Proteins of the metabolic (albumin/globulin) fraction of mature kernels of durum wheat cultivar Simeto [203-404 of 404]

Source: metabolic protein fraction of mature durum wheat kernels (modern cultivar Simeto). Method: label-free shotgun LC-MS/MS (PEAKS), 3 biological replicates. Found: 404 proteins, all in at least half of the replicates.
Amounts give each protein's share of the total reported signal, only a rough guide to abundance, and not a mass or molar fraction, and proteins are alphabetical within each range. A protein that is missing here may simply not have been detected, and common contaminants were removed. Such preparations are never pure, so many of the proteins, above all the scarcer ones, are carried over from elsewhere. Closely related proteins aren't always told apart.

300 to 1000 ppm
• FDH Alcohol dehydrogenase class-3 [P93629] from Zea mays [annotated in: cytoplasm]
• Os01g0253300 Importin subunit alpha-1a [Q71VM4] from Oryza sativa [annotated in: cytoplasm and perinuclear region]
• Os06g0571400 Elongation factor 1-gamma 3 [Q5Z627] from Oryza sativa
• Os06g0701100 Eukaryotic initiation factor 4A-1 [P35683] from Oryza sativa
• Os08g0327400 Enoyl-[acyl-carrier-protein] reductase [NADH] 1, chloroplastic [Q6Z0I4] from Oryza sativa [annotated in: plastid and chloroplast]
• Os08g0548900 Proteasome subunit alpha type-7-A [Q6YT00] from Oryza sativa [annotated in: cytoplasm and nucleus]
• OsI_07785 NAP1-related protein 2 [B8AEC1] from Oryza sativa [annotated in: nucleus and cytoplasm]
• P19951 Small ribosomal subunit protein uS11y from Zea mays
• PRO1 Profilin-1 [P52184] from Hordeum vulgare [annotated in: cytoplasm and cytoskeleton]
• RPL10A Large ribosomal subunit protein uL1 [B7F845] from Oryza sativa
• RPL24 Large ribosomal subunit protein eL24 [P50888] from Hordeum vulgare [annotated in: cytoplasm]
• SAMS S-adenosylmethionine synthase [B0LXM0] from Triticum durum [annotated in: cytoplasm]
• TBP2 26S proteasome regulatory subunit 4 homolog [P46466] from Oryza sativa [annotated in: cytoplasm and nucleus]
• YCHF1 Obg-like ATPase 1 [Q6Z1J6] from Oryza sativa [annotated in: cell membrane and cytoplasm]

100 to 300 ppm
• 60SP0 Large ribosomal subunit protein uL10 [P41095] from Oryza sativa
• ACL1.3 Acyl carrier protein 3, chloroplastic [P15543] from Hordeum vulgare [annotated in: plastid and chloroplast]
• ACLA-3 ATP-citrate synthase alpha chain protein 3 [Q2QNG7] from Oryza sativa [annotated in: cytoplasm and cytosol]
• ACLB-1 ATP-citrate synthase beta chain protein 1 [Q93VT8] from Oryza sativa [annotated in: cytoplasm and cytosol]
• ACT2 Actin-2 [A3C6D7] from Oryza sativa [annotated in: cytoplasm and cytoskeleton]
• ADK-A Adenylate kinase 3 [Q08479] from Oryza sativa [annotated in: cytoplasm]
• ADK-B Adenylate kinase 4 [Q08480] from Oryza sativa [annotated in: cytoplasm]
• AGP-L Glucose-1-phosphate adenylyltransferase large subunit, chloroplastic/amyloplastic [P12299] from Triticum durum [annotated in: plastid and chloroplast]
• AGPS1 Glucose-1-phosphate adenylyltransferase small subunit 1, chloroplastic/amyloplastic [Q69T99] from Oryza sativa [annotated in: plastid and chloroplast]
• APX6 Probable L-ascorbate peroxidase 6, chloroplastic/mitochondrial [P0C0L1] from Oryza sativa [annotated in: plastid and chloroplast]
• BADH2 Betaine aldehyde dehydrogenase 2 [Q84LK3] from Oryza sativa [annotated in: peroxisome and cytoplasm]
• CAM3 Calmodulin-3 [Q0JNL7] from Oryza sativa
• CLPB3 Chaperone protein ClpB3, mitochondrial [Q0E3C8] from Oryza sativa [annotated in: mitochondrion]
• CML1 Calmodulin-like protein 1 [Q40642] from Oryza sativa [annotated in: membrane]
• CPA N-carbamoylputrescine amidase [Q93XI4] from Oryza sativa
• CPN60I Chaperonin CPN60-1, mitochondrial [P29185] from Zea mays [annotated in: mitochondrion]
• CRO1 Calreticulin [Q9SLY8] from Oryza sativa [annotated in: endoplasmic reticulum]
• CYS1 Cysteine synthase [P38076] from Triticum durum [annotated in: cytoplasm]
• DBB1 DNA damage-binding protein 1 [Q6L4S0] from Oryza sativa [annotated in: nucleus]
• FAH Fumarylacetoacetase [Q6H7M1] from Oryza sativa
• G6PGH1 6-phosphogluconate dehydrogenase, decarboxylating 1 [Q9LI00] from Oryza sativa [annotated in: cytoplasm]
• GDH2 Glutamate dehydrogenase 2, mitochondrial [Q33E23] from Oryza sativa [annotated in: mitochondrion]
• GSTA1 Glutathione S-transferase 1 [P30110] from Triticum durum
• IPP Soluble inorganic pyrophosphatase [O23979] from Hordeum vulgare [annotated in: cytoplasm]
• IPP Soluble inorganic pyrophosphatase [O48556] from Zea mays [annotated in: cytoplasm]
• KAS12 3-oxoacyl-[acyl-carrier-protein] synthase I, chloroplastic [P23902] from Hordeum vulgare [annotated in: plastid and chloroplast]
• KOB1 Probable voltage-gated potassium channel subunit beta [Q40648] from Oryza sativa
• MDAR3 Monodehydroascorbate reductase 3, cytosolic [Q652L6] from Oryza sativa [annotated in: cytoplasm]
• MFP Peroxisomal fatty acid beta-oxidation multifunctional protein [Q8W1L6] from Oryza sativa [annotated in: peroxisome and cytoplasm]
• MSBP1 Membrane steroid-binding protein 1 [Q9FVZ7] from Oryza sativa [annotated in: cell membrane]
• O24473 Eukaryotic translation initiation factor 2 subunit beta from Triticum durum [annotated in: cytoplasm and cytosol]
• Os01g0962400 Ubiquitin-fold modifier 1 [Q94DM8] from Oryza sativa
• Os01g0969100 UDP-D-apiose/UDP-D-xylose synthase [Q8S9Z2] from Oryza sativa [annotated in: cytoplasm]
• Os02g0714600 Ribose-phosphate pyrophosphokinase 4 [Q6ZFT5] from Oryza sativa
• Os03g0586800 Lysine--tRNA ligase [Q6F2U9] from Oryza sativa [annotated in: cytoplasm]
• Os03g0617900 Probable N-acetyl-gamma-glutamyl-phosphate reductase, chloroplastic [Q6AV34] from Oryza sativa [annotated in: plastid and chloroplast]
• Os03g0733400 Zinc finger BED domain-containing protein RICESLEEPER 2 [Q6AVI0] from Oryza sativa [annotated in: nucleus]
• Os05g0155601 Importin subunit alpha-1b [Q9SLX0] from Oryza sativa [annotated in: cytoplasm and perinuclear region]
• Os08g0398700 Aminopeptidase M1-B [Q0J5V5] from Oryza sativa [annotated in: membrane and microsome membrane]
• Os08g0536000 Pyruvate dehydrogenase E1 component subunit beta-1, mitochondrial [Q6Z1G7] from Oryza sativa [annotated in: mitochondrion]
• Os10g0493600 Alpha-galactosidase [Q9FXT4] from Oryza sativa
• Os12g0632700 Malate dehydrogenase, glyoxysomal [Q42972] from Oryza sativa [annotated in: glyoxysome]
• OsI_012923 Probable histone H2AXa [A2XLI0] from Oryza sativa [annotated in: nucleus and chromosome]
• P05390 Large ribosomal subunit protein P2 from Triticum durum
• P08488 Glutenin, high molecular weight subunit 12 from Triticum durum
• P08823 RuBisCO large subunit-binding protein subunit alpha, chloroplastic from Triticum durum [annotated in: plastid and chloroplast]
• P30524 Glucose-1-phosphate adenylyltransferase large subunit 1, chloroplastic/amyloplastic from Hordeum vulgare [annotated in: plastid and chloroplast]
• P40880 Carbonic anhydrase, chloroplastic from Hordeum vulgare [annotated in: plastid and chloroplast]
• PAG1 Proteasome subunit alpha type-3 [Q9LSU0] from Oryza sativa [annotated in: cytoplasm and nucleus]
• PARP3 Protein ADP-ribosyltransferase PARP3 [Q0E0Q3] from Oryza sativa [annotated in: nucleus]
• PAZX Serpin-ZX [Q40066] from Hordeum vulgare
• PBD1 Proteasome subunit beta type-2 [Q9LST6] from Oryza sativa [annotated in: cytoplasm and nucleus]
• PDIL2-1 Protein disulfide isomerase-like 2-1 [Q75M08] from Oryza sativa [annotated in: secreted]
• PDIL2-3 Protein disulfide isomerase-like 2-3 [Q67UF5] from Oryza sativa [annotated in: endoplasmic reticulum]
• PL10A DEAD-box ATP-dependent RNA helicase 37 [Q75HJ0] from Oryza sativa
• PLD1 Phospholipase D alpha 1 [Q43007] from Oryza sativa
• PLD1 Phospholipase D alpha 1 [Q43270] from Zea mays
• PP2A4 Serine/threonine-protein phosphatase PP2A-4 catalytic subunit [A3C4N5] from Oryza sativa [annotated in: cytoplasm]
• PPDK1 Pyruvate, phosphate dikinase 1, chloroplastic [Q6AVA8] from Oryza sativa [annotated in: plastid and chloroplast]
• PPDK2 Pyruvate, phosphate dikinase 2 [Q75KR1] from Oryza sativa [annotated in: cytoplasm]
• PPDK2 Pyruvate, phosphate dikinase 2 [Q42368] from Zea mays [annotated in: cytoplasm]
• Q08062 Malate dehydrogenase, cytoplasmic from Zea mays [annotated in: cell membrane]
• Q40002 V-type proton ATPase catalytic subunit A from Hordeum vulgare
• Q40024 Betaine aldehyde dehydrogenase from Hordeum vulgare [annotated in: peroxisome]
• Q7SIC9 Transketolase, chloroplastic from Zea mays [annotated in: plastid and chloroplast]
• Q9SDL8 Fructose-1,6-bisphosphatase, cytosolic from Oryza coarctata [annotated in: cytoplasm]
• Q9SLZ0 Phosphoenolpyruvate carboxykinase (ATP) from Zea mays [annotated in: cytoplasm]
• RH56 DEAD-box ATP-dependent RNA helicase 56 [Q9LFN6] from Arabidopsis thaliana [annotated in: nucleus]
• RPL18A Large ribosomal subunit protein eL20 [Q943F3] from Oryza sativa
• RPL30 Large ribosomal subunit protein eL30 [O48558] from Zea mays
• RPN7 26S proteasome non-ATPase regulatory subunit 6 [Q8W425] from Oryza sativa
• RPS13 Small ribosomal subunit protein uS15 [Q05761] from Zea mays
• RPS3A Small ribosomal subunit protein eS1 [P49397] from Oryza sativa [annotated in: cytoplasm]
• SC34 Large ribosomal subunit protein uL16z [A2ZCQ7] from Oryza sativa
• SG12 Large ribosomal subunit protein uL16y [Q0DKF0] from Oryza sativa
• SPP2 Sucrose-phosphatase 2 [Q6YXW6] from Oryza sativa
• SUMO1 Small ubiquitin-related modifier 1 [P55857] from Oryza sativa [annotated in: nucleus and cytoplasm]
• TIF3K1 Eukaryotic translation initiation factor 3 subunit K [Q94HF1] from Oryza sativa [annotated in: cytoplasm]
• TPP2 Tripeptidyl-peptidase 2 [Q6ESI7] from Oryza sativa
• UAM2 Probable inactive UDP-arabinopyranose mutase 2 [Q7FAY6] from Oryza sativa [annotated in: Golgi]
• UPTG Probable UDP-arabinopyranose mutase 1 [P80607] from Zea mays [annotated in: secreted and cell wall]

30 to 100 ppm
• ACT3 Actin-3 [Q10AZ4] from Oryza sativa [annotated in: cytoplasm and cytoskeleton]
• ADH2 Alcohol dehydrogenase 2 [P04707] from Zea mays [annotated in: cytoplasm]
• AIP2 DEAD-box ATP-dependent RNA helicase 15 [Q5JK84] from Oryza sativa [annotated in: nucleus]
• ANT-G1 ADP,ATP carrier protein 1, mitochondrial [Q41629] from Triticum durum [annotated in: mitochondrion]
• AO2 Indole-3-acetaldehyde oxidase [O23888] from Zea mays [annotated in: cytoplasm]
• API5 Apoptosis inhibitor 5-like protein API5 [Q6Z6S1] from Oryza sativa [annotated in: nucleus]
• APX2 L-ascorbate peroxidase 2, cytosolic [Q9FE01] from Oryza sativa [annotated in: cytoplasm]
• ARF ADP-ribosylation factor 2 [P51823] from Oryza sativa [annotated in: Golgi]
• AT9 Acyl transferase 9 [Q9LGQ6] from Oryza sativa
• B19.3 Late embryogenesis abundant protein B19.3 [Q02400] from Hordeum vulgare
• CAD1 Probable cinnamyl alcohol dehydrogenase 1 [Q8H859] from Oryza sativa
• CARB Carbamoyl phosphate synthase arginine-specific large chain, chloroplastic [B9EXM2] from Oryza sativa [annotated in: plastid and chloroplast]
• CBP31 Serine carboxypeptidase-like [P52712] from Oryza sativa
• CLPB2 Chaperone protein ClpB2, chloroplastic [Q75GT3] from Oryza sativa [annotated in: plastid and chloroplast]
• CLPC1 Chaperone protein ClpC1, chloroplastic [Q7F9I1] from Oryza sativa [annotated in: plastid and chloroplast]
• CML7 Probable calcium-binding protein CML7 [Q84VG0] from Oryza sativa
• DPE1 4-alpha-glucanotransferase DPE1, chloroplastic/amyloplastic [Q8LI30] from Oryza sativa [annotated in: plastid and chloroplast]
• DPE2 4-alpha-glucanotransferase DPE2 [Q69Q02] from Oryza sativa [annotated in: cytoplasm and cytosol]
• EIF4A3A Eukaryotic initiation factor 4A-III homolog A [Q5VNM3] from Oryza sativa [annotated in: nucleus and cytoplasm]
• EIF4A3B Eukaryotic initiation factor 4A-III homolog B [Q10I26] from Oryza sativa [annotated in: nucleus and cytoplasm]
• EIF4B Eukaryotic translation initiation factor 4B1 [Q9AUJ7] from Triticum durum [annotated in: nucleus]
• FRK1 Fructokinase-1 [Q0JGZ6] from Oryza sativa
• G5CEW6 Eukaryotic translation initiation factor 4G from Triticum durum
• GLN5 Glutamine synthetase root isozyme 4 [P38562] from Zea mays [annotated in: cytoplasm]
• GLU Ferredoxin-dependent glutamate synthase, chloroplastic [Q69RJ0] from Oryza sativa [annotated in: plastid and chloroplast]
• GME-2 GDP-mannose 3,5-epimerase 2 [Q2R1V8] from Oryza sativa
• GRXS11 Monothiol glutaredoxin-S11 [Q0IWL9] from Oryza sativa [annotated in: cytoplasm]
• GSH1-2 Glutamate--cysteine ligase B, chloroplastic [Q6Z3A3] from Oryza sativa [annotated in: plastid and chloroplast]
• GSTA2 Glutathione S-transferase 2 [P30111] from Triticum durum
• H2A-4 Protein H2A.7 [Q43312] from Triticum durum [annotated in: nucleus and chromosome]
• IDI2 Methylthioribose-1-phosphate isomerase [Q9AYT7] from Hordeum vulgare [annotated in: cytoplasm and nucleus]
• IPP Soluble inorganic pyrophosphatase [A2X8Q3] from Oryza sativa [annotated in: cytoplasm]
• MDAR4 Monodehydroascorbate reductase 4, cytosolic [Q6ZJ08] from Oryza sativa [annotated in: cytoplasm]
• MDAR5 Monodehydroascorbate reductase 5, chlorplastic [Q84PW3] from Oryza sativa [annotated in: plastid and chloroplast]
• MUB1 Ubiquitin-ribosomal protein eS31z fusion protein [P0CG86] from Hordeum vulgare [annotated in: cytoplasm and nucleus]
• NAD9 NADH dehydrogenase [ubiquinone] iron-sulfur protein 3 [Q35322] from Oryza sativa [annotated in: mitochondrion]
• NIT4 Bifunctional nitrilase/nitrile hydratase NIT4 [Q6H849] from Oryza sativa
• O24396 Adenylosuccinate synthetase, chloroplastic from Triticum durum [annotated in: plastid and chloroplast]
• Os01g0505400 2-hydroxyacyl-CoA lyase [Q0JMH0] from Oryza sativa
• Os02g0149800 Probable protein phosphatase 2C 10 [Q67UX7] from Oryza sativa [annotated in: membrane]
• Os02g0506500 Ubiquitin-like modifier-activating enzyme 5 [Q6K6K7] from Oryza sativa
• Os02g0739600 Pyruvate dehydrogenase E1 component subunit alpha-1, mitochondrial [Q6Z5N4] from Oryza sativa [annotated in: mitochondrion]
• Os03g0158200 DEAD-box ATP-dependent RNA helicase 38 [Q10RI7] from Oryza sativa [annotated in: cytoplasm and nucleus]
• Os03g0711400 Coatomer subunit alpha-1 [Q9AUR8] from Oryza sativa [annotated in: cytoplasm and Golgi]
• Os03g0784700 Ferredoxin--NADP reductase, root isozyme, chloroplastic [P41345] from Oryza sativa [annotated in: plastid and chloroplast]
• Os05g0125500 Isovaleryl-CoA dehydrogenase, mitochondrial [Q75IM9] from Oryza sativa [annotated in: mitochondrion]
• Os05g0310800 Coatomer subunit delta-1 [Q0DJA0] from Oryza sativa [annotated in: cytoplasm and Golgi]
• Os05g0311000 Coatomer subunit delta-2 [Q0DJ99] from Oryza sativa [annotated in: cytoplasm and Golgi]
• Os06g0143900 Coatomer subunit beta'-1 [Q5VQ78] from Oryza sativa [annotated in: cytoplasm and Golgi]
• Os06g0256500 Glucose-6-phosphate isomerase, cytosolic B [P42863] from Oryza sativa [annotated in: cytoplasm]
• Os06g0508700 Probable methionine--tRNA ligase [Q9ZTS1] from Oryza sativa [annotated in: cytoplasm]
• Os06g0698300 Probable protein phosphatase 2C 59 [Q5Z6F5] from Oryza sativa
• Os09g0509200 Pyruvate dehydrogenase E1 component subunit beta-2, mitochondrial [Q0J0H4] from Oryza sativa [annotated in: mitochondrion]
• Os10g0138100 Probable aldehyde oxidase 1 [Q7XH05] from Oryza sativa
• OsI_17385 Gamma-aminobutyrate transaminase 1, mitochondrial [Q01K11] from Oryza sativa [annotated in: mitochondrion]
• OsI_33008 Ubiquitin-fold modifier-conjugating enzyme 1 [A2Z5S8] from Oryza sativa
• OSL2 Gamma-aminobutyrate transaminase 1, mitochondrial [Q7XN11] from Oryza sativa [annotated in: mitochondrion]
• P04729 Gamma-gliadin B-I from Triticum durum
• P12782 Phosphoglycerate kinase, chloroplastic from Triticum durum [annotated in: plastid and chloroplast]
• P12863 Triosephosphate isomerase, cytosolic from Zea mays [annotated in: cytoplasm]
• P27337 Peroxidase 1 from Hordeum vulgare [annotated in: secreted]
• P35267 Large ribosomal subunit protein uL22y from Hordeum vulgare
• P54411 T-complex protein 1 subunit epsilon from Avena sativa [annotated in: cytoplasm]
• P5CS1 Delta-1-pyrroline-5-carboxylate synthase 1 [O04226] from Oryza sativa
• P82977 Subtilisin-chymotrypsin inhibitor WSCI from Triticum durum [annotated in: secreted]
• PDC3 Pyruvate decarboxylase 3 [A2YQ76] from Oryza sativa
• PGD2 6-phosphogluconate dehydrogenase, decarboxylating 2 [Q9FWA3] from Arabidopsis thaliana [annotated in: cytoplasm and cytosol]
• PRXIIE-1 Peroxiredoxin-2E-1, chloroplastic [Q69TY4] from Oryza sativa [annotated in: plastid and chloroplast]
• PYRB Aspartate carbamoyltransferase, chloroplastic [Q9LD61] from Oryza sativa [annotated in: plastid and chloroplast]
• Q03387 Eukaryotic translation initiation factor isoform 4G-1 from Triticum durum
• Q41583 Eukaryotic translation initiation factor isoform 4G-2 from Triticum durum
• RUB1 Ubiquitin-NEDD8-like protein RUB1 [P0C030] from Oryza sativa [annotated in: cytoplasm and nucleus]
• SAPK7 Serine/threonine-protein kinase SAPK7 [Q7XQP4] from Oryza sativa [annotated in: cytoplasm and nucleus]
• SIR Sulfite reductase [ferredoxin], chloroplastic [O23813] from Zea mays [annotated in: plastid and chloroplast]
• SPS4 Probable sucrose-phosphate synthase 4 [Q6ZHZ1] from Oryza sativa
• TUBB Tubulin beta chain [P93176] from Hordeum vulgare [annotated in: cytoplasm and cytoskeleton]
• TUBB2 Tubulin beta-2 chain [Q9ZRB1] from Triticum durum [annotated in: cytoplasm and cytoskeleton]
• UAH Ureidoglycolate hydrolase [Q2QMN7] from Oryza sativa [annotated in: endoplasmic reticulum]
• UBC7 Ubiquitin-conjugating enzyme E2 7 [P25868] from Triticum durum
• VATC V-type proton ATPase subunit C [Q9SCB9] from Hordeum vulgare [annotated in: vacuole]
• VTE1 Probable tocopherol cyclase, chloroplastic [Q6K7V6] from Oryza sativa [annotated in: plastid and chloroplast]
• WAXY Granule-bound starch synthase 1, chloroplastic/amyloplastic [P04713] from Zea mays [annotated in: plastid and chloroplast]
• WSSI-2 Starch synthase 1, chloroplastic/amyloplastic [Q43654] from Triticum durum [annotated in: plastid and chloroplast]

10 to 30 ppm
• ACC2 Acetyl-CoA carboxylase 2 [B9FK36] from Oryza sativa [annotated in: cytoplasm and cytosol]
• AGPS2 Glucose-1-phosphate adenylyltransferase small subunit 2, chloroplastic/amyloplastic/cytosolic [P15280] from Oryza sativa [annotated in: plastid and chloroplast]
• ARD1 Acireductone dioxygenase 1 [A2Z7C4] from Oryza sativa [annotated in: cytoplasm and nucleus]
• CBP3 Serine carboxypeptidase 3 [P11515] from Triticum durum
• CPK15 Calcium-dependent protein kinase 15 [Q6I587] from Oryza sativa [annotated in: membrane]
• GLN4 Glutamine synthetase root isozyme 3 [P38561] from Zea mays [annotated in: cytoplasm]
• HEMB Delta-aminolevulinic acid dehydratase, chloroplastic [Q42836] from Hordeum vulgare [annotated in: plastid and chloroplast]
• Os01g0624000 Neutral ceramidase [Q0JL46] from Oryza sativa [annotated in: secreted and endoplasmic reticulum]
• Os02g0209000 Putative coatomer subunit beta'-3 [Q6H8D6] from Oryza sativa [annotated in: cytoplasm and Golgi]
• Os02g0209100 Coatomer subunit beta'-2 [Q6H8D5] from Oryza sativa [annotated in: cytoplasm and Golgi]
• Os03g0227000 Coatomer subunit gamma-1 [Q8H852] from Oryza sativa [annotated in: cytoplasm and Golgi]
• Os03g0268000 Serine/threonine-protein phosphatase PP1 [P48489] from Oryza sativa
• Os07g0201100 Coatomer subunit gamma-2 [Q6Z382] from Oryza sativa [annotated in: cytoplasm and Golgi]
• Os11g0174000 Coatomer subunit beta-1 [Q53PC7] from Oryza sativa [annotated in: cytoplasm and Golgi]
• OsI_18044 Transportin-1 [B8ARW2] from Oryza sativa [annotated in: cytoplasm and nucleus]
• P0C549 Catalase isozyme A from Oryza sativa [annotated in: peroxisome and glyoxysome]
• P49087 V-type proton ATPase catalytic subunit A from Zea mays
• RAP Aspartic proteinase [P42211] from Oryza sativa [annotated in: vacuole]
• SPS1 Probable sucrose-phosphate synthase 1 [Q0JGK4] from Oryza sativa
• THI1-1 Thiamine thiazole synthase 1, chloroplastic [Q41738] from Zea mays [annotated in: plastid and chloroplast]
• TUBA5 Tubulin alpha-5 chain [Q02245] from Zea mays [annotated in: cytoplasm and cytoskeleton]
• UBA3 Ubiquitin-activating enzyme E1 3 [P31252] from Triticum durum
• UREG Urease accessory protein G [E0ZS47] from Oryza sativa

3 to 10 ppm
• GSA Glutamate-1-semialdehyde 2,1-aminomutase, chloroplastic [P18492] [annotated in: plastid and chloroplast]